== Staphylococcus aureus SAOUHSC_02387 (NAD(P)-bd_dom domain-containing protein) [Q2FWB1] ==

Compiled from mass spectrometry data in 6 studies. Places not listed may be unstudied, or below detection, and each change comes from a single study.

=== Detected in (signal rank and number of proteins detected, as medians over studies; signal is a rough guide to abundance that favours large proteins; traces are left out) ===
- cultured cells; #760 of 1400 (5 studies, 310 to 1000)

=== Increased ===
- Staphylococcus aureus NCTC 8325 cells grown in B medium | sorafenib-resistant isolate (1st) vs wild type | 2.2x (n=4)
- Staphylococcus aureus NCTC 8325 cells grown in B medium | sorafenib-resistant isolate (2nd) vs wild type | 2.3x (n=4)
- ciprofloxacin-resistant Staphylococcus aureus (strain NCTC 8325 background) | A549 cell infection environment vs TSB medium | 1.8x (n=3)

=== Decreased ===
- ciprofloxacin-resistant Staphylococcus aureus (strain NCTC 8325 background) vs ciprofloxacin-sensitive Staphylococcus aureus (strain NCTC 8325 background) | ciprofloxacin-resistant vs ciprofloxacin-sensitive strain, both in TSB medium | 1.9x (n=3)
- Staphylococcus aureus USA300 JE2 strains grown in Mueller-Hinton broth | monensin-resistant mutant 1 vs susceptible parent strain | 1.3x (n=2)
- Staphylococcus aureus USA300 JE2 strains grown in Mueller-Hinton broth | monensin-resistant mutant 2 vs susceptible parent strain | 8.6x (n=2)
- Staphylococcus aureus USA300 JE2 strains grown in Mueller-Hinton broth | monensin-resistant mutant 3 vs susceptible parent strain | 1.4x (n=2)
- Staphylococcus aureus USA300 JE2 strains grown in Mueller-Hinton broth | monensin-resistant mutant 4 vs susceptible parent strain | 11x (n=2)
- Staphylococcus aureus NCTC 8325 cultures in exponential growth phase | 3.13 µM I16 vs DMSO, exponential phase | 2.2x (n=3)